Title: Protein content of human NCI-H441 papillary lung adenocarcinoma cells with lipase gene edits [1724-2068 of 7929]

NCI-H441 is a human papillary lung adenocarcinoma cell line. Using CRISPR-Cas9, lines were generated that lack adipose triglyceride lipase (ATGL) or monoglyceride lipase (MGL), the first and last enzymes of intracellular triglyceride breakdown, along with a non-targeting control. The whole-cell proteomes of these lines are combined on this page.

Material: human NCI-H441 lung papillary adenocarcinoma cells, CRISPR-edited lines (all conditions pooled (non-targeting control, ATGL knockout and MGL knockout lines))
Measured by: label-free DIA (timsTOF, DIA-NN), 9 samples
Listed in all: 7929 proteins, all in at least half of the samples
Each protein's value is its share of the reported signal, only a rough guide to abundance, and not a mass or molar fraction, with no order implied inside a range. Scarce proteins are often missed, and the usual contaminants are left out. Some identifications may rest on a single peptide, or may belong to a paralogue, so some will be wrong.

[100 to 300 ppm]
symbol,protein
ACAA1,"3-ketoacyl-CoA thiolase, peroxisomal"
AHNAK2,Protein AHNAK2
AK6,Adenylate kinase isoenzyme 6
ALDH1B1,"Aldehyde dehydrogenase X, mitochondrial"
BCL2L13,Bcl-2-like protein 13
CIAPIN1,Anamorsin
COPS8,COP9 signalosome complex subunit 8
CPSF6,Cleavage and polyadenylation specificity factor subunit 6
DNAJA1,DnaJ homolog subfamily A member 1
FOXP1,Forkhead box protein P1
FUT8,"Alpha-(1,6)-fucosyltransferase"
GSPT2,Eukaryotic peptide chain release factor GTP-binding subunit ERF3B
IPO9,Importin-9
ISOC2,Isochorismatase domain-containing protein 2
KHDRBS3,"KH domain-containing, RNA-binding, signal transduction-associated protein 3"
LANCL1,Glutathione S-transferase LANCL1
LIMCH1,LIM and calponin homology domains-containing protein 1
MRPL37,Large ribosomal subunit protein mL37
PC,"Pyruvate carboxylase, mitochondrial"
PMPCB,Mitochondrial-processing peptidase subunit beta
PSMB5,Proteasome subunit beta type-5
PSMB8,Proteasome subunit beta type-8
PURA,Transcriptional activator protein Pur-alpha
RAD21,Double-strand-break repair protein rad21 homolog
SAFB,Scaffold attachment factor B1
SMAP1,Stromal membrane-associated protein 1
SNRPGP15/SNRPG,Putative small nuclear ribonucleoprotein G-like protein 15
SSR3,Translocon-associated protein subunit gamma
STOM,Stomatin
TOLLIP,Toll-interacting protein
U2SURP,U2 snRNP-associated SURP motif-containing protein
UBXN7,UBX domain-containing protein 7
XRCC1,DNA repair protein XRCC1

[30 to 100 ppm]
gene,protein_name
AAMDC,Mth938 domain-containing protein
AASDHPPT,L-aminoadipate-semialdehyde dehydrogenase-phosphopantetheinyl transferase
ABCD3,ATP-binding cassette sub-family D member 3
ABI1,Abl interactor 1
ACAD9,"Complex I assembly factor ACAD9, mitochondrial"
ACOT9,"Acyl-coenzyme A thioesterase 9, mitochondrial"
ADAM10,Disintegrin and metalloproteinase domain-containing protein 10
ADISSP,Adipose-secreted signaling protein
AFG2A,ATPase family gene 2 protein homolog A
AGA,N(4)-(beta-N-acetylglucosaminyl)-L-asparaginase
ALDH6A1,"Methylmalonate-semialdehyde/malonate-semialdehyde dehydrogenase [acylating], mitochondrial"
AP3D1,AP-3 complex subunit delta-1
APP,Amyloid-beta precursor protein
ARHGAP35,Rho GTPase-activating protein 35
ARID1A,AT-rich interactive domain-containing protein 1A
ATP5ME,"ATP synthase F(0) complex subunit e, mitochondrial"
ATP5PF,"ATP synthase peripheral stalk subunit F6, mitochondrial"
ATP6V1E1,V-type proton ATPase subunit E 1
ATP9A,Probable phospholipid-transporting ATPase IIA
BAIAP2L1,BAR/IMD domain-containing adapter protein 2-like 1
BAX,Apoptosis regulator BAX
BCAS2,Pre-mRNA-splicing factor SPF27
BCAT2,"Branched-chain-amino-acid aminotransferase, mitochondrial"
BCL10,B-cell lymphoma/leukemia 10
BRD4,Bromodomain-containing protein 4
BRIX1,Ribosome biogenesis protein BRX1 homolog
BRK1,Protein BRICK1
C11orf98,Uncharacterized protein C11orf98
CA13,Carbonic anhydrase 13
CALB2,Calretinin
CANT1,Soluble calcium-activated nucleotidase 1
CASP6,Caspase-6
CCAR1,Cell division cycle and apoptosis regulator protein 1
CCDC124,Coiled-coil domain-containing protein 124
CCDC134,Coiled-coil domain-containing protein 134
CCDC47,PAT complex subunit CCDC47
CCNB1,G2/mitotic-specific cyclin-B1
CD2BP2,CD2 antigen cytoplasmic tail-binding protein 2
CD46,Membrane cofactor protein
CDIPT,CDP-diacylglycerol--inositol 3-phosphatidyltransferase
CFAP20,Cilia- and flagella-associated protein 20
CGN,Cingulin
CHCHD3,MICOS complex subunit MIC19
CHD1L,Chromodomain-helicase-DNA-binding protein 1-like
CHMP2A,Charged multivesicular body protein 2a
CHURC1,Protein Churchill
CKAP5,Cytoskeleton-associated protein 5
CLPX,"ATP-dependent clpX-like chaperone, mitochondrial"
COPE,Coatomer subunit epsilon
CPLX1,Complexin-1
CPSF1,Cleavage and polyadenylation specificity factor subunit 1
CPSF3,Cleavage and polyadenylation specificity factor subunit 3
CRIP1,Cysteine-rich protein 1
CRK,Adapter molecule crk
CTPS2,CTP synthase 2
CUL3,Cullin-3
CWC27,Spliceosome-associated protein CWC27 homolog
CYTH1,Cytohesin-1
CZIB,CXXC motif containing zinc binding protein
DECR2,"Peroxisomal 2,4-dienoyl-CoA reductase [(3E)-enoyl-CoA-producing]"
DHODH,"Dihydroorotate dehydrogenase (quinone), mitochondrial"
DNAJA2,DnaJ homolog subfamily A member 2
DNMT1,DNA (cytosine-5)-methyltransferase 1
EBP,"3-beta-hydroxysteroid-Delta(8),Delta(7)-isomerase"
ECE1,Endothelin-converting enzyme 1
EHD2,EH domain-containing protein 2
EIF2AK2,"Interferon-induced, double-stranded RNA-activated protein kinase"
EMC1,ER membrane protein complex subunit 1
EMC3,ER membrane protein complex subunit 3
ENSA,Alpha-endosulfine
EPS8,Epidermal growth factor receptor kinase substrate 8
ERAP2,Endoplasmic reticulum aminopeptidase 2
ERLIN1,Erlin-1
ERRFI1,ERBB receptor feedback inhibitor 1
EXOC2,Exocyst complex component 2
EXOC6B,Exocyst complex component 6B
FAM114A1,Protein NOXP20
FAM83H,Protein FAM83H
FBXO2,F-box only protein 2
FBXO7,F-box only protein 7
FOXK1,Forkhead box protein K1
FTH1,Ferritin heavy chain
FTSJ3,pre-rRNA 2'-O-ribose RNA methyltransferase FTSJ3
GALNT7,N-acetylgalactosaminyltransferase 7
GAMT,Guanidinoacetate N-methyltransferase
GBF1,Golgi-specific brefeldin A-resistance guanine nucleotide exchange factor 1
GCA,Grancalcin
GCLM,Glutamate--cysteine ligase regulatory subunit
GCSH,"Glycine cleavage system H protein, mitochondrial"
GGCT,Gamma-glutamylcyclotransferase
GGT1,Glutathione hydrolase 1 proenzyme
GLB1,Beta-galactosidase
GMFB,Glia maturation factor beta
GMPPB,Mannose-1-phosphate guanylyltransferase catalytic subunit beta
GNL3,Guanine nucleotide-binding protein-like 3
GOLPH3,Golgi phosphoprotein 3
GPAA1,GPI-anchor transamidase component GPAA1
GPX1,Glutathione peroxidase 1
GPX4,Phospholipid hydroperoxide glutathione peroxidase GPX4
GSDMD,Gasdermin-D
H1-0,Histone H1.0
H1-10,Histone H1.10
HACD3,Very-long-chain (3R)-3-hydroxyacyl-CoA dehydratase 3
HAGH,"Hydroxyacylglutathione hydrolase, mitochondrial"
HARS2,"Histidine--tRNA ligase, mitochondrial"
HGH1,Protein HGH1 homolog
HMGCL,"Hydroxymethylglutaryl-CoA lyase, mitochondrial"
HSD17B10,3-hydroxyacyl-CoA dehydrogenase type-2
HSPA4L,Heat shock 70 kDa protein 4L
IDE,Insulin-degrading enzyme
IDH3A,"Isocitrate dehydrogenase [NAD] subunit alpha, mitochondrial"
IFI16,Gamma-interferon-inducible protein 16
IMPA1,Inositol monophosphatase 1
IMPA2,Inositol monophosphatase 2
IRF2BP2,Interferon regulatory factor 2-binding protein 2
IRF2BPL,Probable E3 ubiquitin-protein ligase IRF2BPL
ITGA2,Integrin alpha-2
ITGB4,Integrin beta-4
KDM2A,Lysine-specific demethylase 2A
KPNA3,Importin subunit alpha-4
KYAT3,Kynurenine--oxoglutarate transaminase 3
LDAH,Lipid droplet-associated hydrolase
LGMN,Legumain
LIN7C,Protein lin-7 homolog C
LNPK,Endoplasmic reticulum junction formation protein lunapark
LRRFIP1,Leucine-rich repeat flightless-interacting protein 1
LRWD1,Leucine-rich repeat and WD repeat-containing protein 1
LSM12,Protein LSM12
LSM6,U6 snRNA-associated Sm-like protein LSm6
MACROD1,ADP-ribose glycohydrolase MACROD1
MAPK3,Mitogen-activated protein kinase 3
MDC1,Mediator of DNA damage checkpoint protein 1
MESD,LRP chaperone MESD
METTL1,tRNA (guanine-N(7)-)-methyltransferase
MIX23,Protein MIX23
MMS19,MMS19 nucleotide excision repair protein homolog
MORF4L2,Mortality factor 4-like protein 2
MRPL18,Large ribosomal subunit protein uL18m
MRPL22,Large ribosomal subunit protein uL22m
MRPL24,Large ribosomal subunit protein uL24m
MRPL40,Large ribosomal subunit protein mL40
MRPL49,Large ribosomal subunit protein mL49
MRPL54,Large ribosomal subunit protein mL54
MRPS18A,Large ribosomal subunit protein mL66
MRPS27,Small ribosomal subunit protein mS27
MTAP,S-methyl-5'-thioadenosine phosphorylase
MVD,Diphosphomevalonate decarboxylase
MYBBP1A,Myb-binding protein 1A
MYO18A,Unconventional myosin-XVIIIa
NAA50,N-alpha-acetyltransferase 50
NAPA,Alpha-soluble NSF attachment protein
NAPG,Gamma-soluble NSF attachment protein
NCAPH,Condensin complex subunit 2
NCDN,Neurochondrin
NCKAP1,Nck-associated protein 1
NDUFA9,"NADH dehydrogenase [ubiquinone] 1 alpha subcomplex subunit 9, mitochondrial"
NDUFB3,NADH dehydrogenase [ubiquinone] 1 beta subcomplex subunit 3
NDUFS7,"NADH dehydrogenase [ubiquinone] iron-sulfur protein 7, mitochondrial"
NENF,Neudesin
NFYB,Nuclear transcription factor Y subunit beta
NHERF1,Na(+)/H(+) exchange regulatory cofactor NHE-RF1
NOTCH2,Neurogenic locus notch homolog protein 2
NUCKS1,Nuclear ubiquitous casein and cyclin-dependent kinase substrate 1
NUDCD1,NudC domain-containing protein 1
NUDT3,Diphosphoinositol polyphosphate phosphohydrolase 1
NUDT5,ADP-sugar pyrophosphatase
NUDT9,"ADP-ribose pyrophosphatase, mitochondrial"
NUP155,Nuclear pore complex protein Nup155
NUP188,Nucleoporin NUP188
NUP205,Nuclear pore complex protein Nup205
NUP214,Nuclear pore complex protein Nup214
NUP35,Nucleoporin NUP35
NUP43,Nucleoporin Nup43
NUP98,Nuclear pore complex protein Nup98-Nup96
OAS3,2'-5'-oligoadenylate synthase 3
OGDH,2-oxoglutarate dehydrogenase complex component E1
OGT,UDP-N-acetylglucosamine--peptide N-acetylglucosaminyltransferase 110 kDa subunit
OPA1,"Dynamin-like GTPase OPA1, mitochondrial"
OSTF1,Osteoclast-stimulating factor 1
OTUD6B,Deubiquitinase OTUD6B
PBXIP1,Pre-B-cell leukemia transcription factor-interacting protein 1
PCK2,"Phosphoenolpyruvate carboxykinase [GTP], mitochondrial"
PCM1,Pericentriolar material 1 protein
PCYOX1,Prenylcysteine oxidase 1
PDS5A,Sister chromatid cohesion protein PDS5 homolog A
PELP1,"Proline-, glutamic acid- and leucine-rich protein 1"
PEX11B,Peroxisomal membrane protein 11B
PHF14,PHD finger protein 14
PIN4,Peptidyl-prolyl cis-trans isomerase NIMA-interacting 4
PLOD1,"Procollagen-lysine,2-oxoglutarate 5-dioxygenase 1"
PLXNB2,Plexin-B2
PMPCA,Mitochondrial-processing peptidase subunit alpha
POLD2,DNA polymerase delta subunit 2
POLDIP3,Polymerase delta-interacting protein 3
POLR2A,DNA-directed RNA polymerase II subunit RPB1
POLR2B,DNA-directed RNA polymerase II subunit RPB2
POLR2F,"DNA-directed RNA polymerases I, II, and III subunit RPABC2"
POLR2L,"DNA-directed RNA polymerases I, II, and III subunit RPABC5"
POP1,Ribonucleases P/MRP protein subunit POP1
PPCS,Phosphopantothenate--cysteine ligase
PPFIA1,Liprin-alpha-1
PPIH,Peptidyl-prolyl cis-trans isomerase H
PPP1R13L,RelA-associated inhibitor
PPP2R5D,Serine/threonine-protein phosphatase 2A 56 kDa regulatory subunit delta isoform
PPP2R5E,Serine/threonine-protein phosphatase 2A 56 kDa regulatory subunit epsilon isoform
PPP6C,Serine/threonine-protein phosphatase 6 catalytic subunit
PRPF38A,Pre-mRNA-splicing factor 38A
PSMD10,26S proteasome non-ATPase regulatory subunit 10
PTBP3,Polypyrimidine tract-binding protein 3
PTCD3,Small ribosomal subunit protein mS39
PTPN11,Tyrosine-protein phosphatase non-receptor type 11
PTRH2,"Peptidyl-tRNA hydrolase 2, mitochondrial"
PWP2,Periodic tryptophan protein 2 homolog
PYM1,Partner of Y14 and mago
QTRT1,Queuine tRNA-ribosyltransferase catalytic subunit 1
RAB13,Ras-related protein Rab-13
RAB22A,Ras-related protein Rab-22A
RABL6,Rab-like protein 6
RANBP9,Ran-binding protein 9
RAP2B,Ras-related protein Rap-2b
RAVER1,Ribonucleoprotein PTB-binding 1
RBM12,RNA-binding protein 12
RBM12B,RNA-binding protein 12B
RBM25,RNA-binding protein 25
RCL1,RNA 3'-terminal phosphate cyclase-like protein
RCN2,Reticulocalbin-2
RER1,Protein RER1
RFT1,Man(5)GlcNAc(2)-PP-dolichol translocation protein RFT1
RGS10,Regulator of G-protein signaling 10
RMDN1,Regulator of microtubule dynamics protein 1
RMDN3,Regulator of microtubule dynamics protein 3
RNMT,mRNA cap guanine-N(7) methyltransferase
RPP38,Ribonuclease P protein subunit p38
RPS29,Small ribosomal subunit protein uS14
RRAS,Ras-related protein R-Ras
RRS1,Ribosome biogenesis regulatory protein homolog
RTRAF,"RNA transcription, translation and transport factor protein"
SCD,Stearoyl-CoA desaturase
SCO1,"Protein SCO1 homolog, mitochondrial"
SCRIB,Protein scribble homolog
SEC23B,Protein transport protein Sec23B
SEC61B,Protein transport protein Sec61 subunit beta
SELENBP1,Methanethiol oxidase
SELENOF,Selenoprotein F
SF3A2,Splicing factor 3A subunit 2
SF3B6,Splicing factor 3B subunit 6
SH3GLB1,Endophilin-B1
SHTN1,Shootin-1
SIPA1,Signal-induced proliferation-associated protein 1
SLC25A22,Mitochondrial glutamate carrier 1
SLC25A4,ADP/ATP translocase 1
SLC7A1,High affinity cationic amino acid transporter 1
SMAP2,Stromal membrane-associated protein 2
SMARCB1,SWI/SNF-related matrix-associated actin-dependent regulator of chromatin subfamily B member 1
SMARCD2,SWI/SNF-related matrix-associated actin-dependent regulator of chromatin subfamily D member 2
SMC2,Structural maintenance of chromosomes protein 2
SNRPF,Small nuclear ribonucleoprotein F
SNX12,Sorting nexin-12
SON,Protein SON
SPAG5,Sperm-associated antigen 5
SPCS1,Signal peptidase complex subunit 1
SPR,Sepiapterin reductase
SPTLC1,Serine palmitoyltransferase 1
SRCAP,Helicase SRCAP
SRPRA,Signal recognition particle receptor subunit alpha
ST14,Suppressor of tumorigenicity 14 protein
STIM1,Stromal interaction molecule 1
STK26,Serine/threonine-protein kinase 26
STX12,Syntaxin-12
STXBP3,Syntaxin-binding protein 3
SUN2,SUN domain-containing protein 2
TATDN1,Deoxyribonuclease TATDN1
TAX1BP3,Tax1-binding protein 3
TBC1D15,TBC1 domain family member 15
TBCB,Tubulin-folding cofactor B
TCAF2,TRPM8 channel-associated factor 2
THOC3,THO complex subunit 3
TIMM50,Mitochondrial import inner membrane translocase subunit TIM50
TKFC,Triokinase/FMN cyclase
TM9SF2,Transmembrane 9 superfamily member 2
TMA7,Translation machinery-associated protein 7
TMCO1,Calcium load-activated calcium channel
TMED7,Transmembrane emp24 domain-containing protein 7
TMEM214,Transmembrane protein 214
TMX3,Protein disulfide-isomerase TMX3
TOR1AIP1,Torsin-1A-interacting protein 1
TP53BP1,TP53-binding protein 1
TRIP6,Thyroid receptor-interacting protein 6
TSNAX,Translin-associated protein X
TXNDC9,Thioredoxin domain-containing protein 9
UBA2,SUMO-activating enzyme subunit 2
UBE3C,Ubiquitin-protein ligase E3C
UBL4A,Ubiquitin-like protein 4A
UFC1,Ubiquitin-fold modifier-conjugating enzyme 1
UFSP2,Ufm1-specific protease 2
UPP1,Uridine phosphorylase 1
UQCRH,"Cytochrome b-c1 complex subunit 6, mitochondrial"
UQCRQ,Cytochrome b-c1 complex subunit 8
USP39,Ubiquitin carboxyl-terminal hydrolase 39
VAMP3,Vesicle-associated membrane protein 3
VAV1,Proto-oncogene vav
VKORC1L1,Vitamin K epoxide reductase complex subunit 1-like protein 1
VTA1,Vacuolar protein sorting-associated protein VTA1 homolog
WDR36,WD repeat-containing protein 36
XAB2,Pre-mRNA-splicing factor SYF1
XPNPEP1,Xaa-Pro aminopeptidase 1
XPO7,Exportin-7
ZC3HAV1,Zinc finger CCCH-type antiviral protein 1
ZFR,Zinc finger RNA-binding protein
ZNF185,Zinc finger protein 185
ZNF638,Zinc finger protein 638
ZPR1,Zinc finger protein ZPR1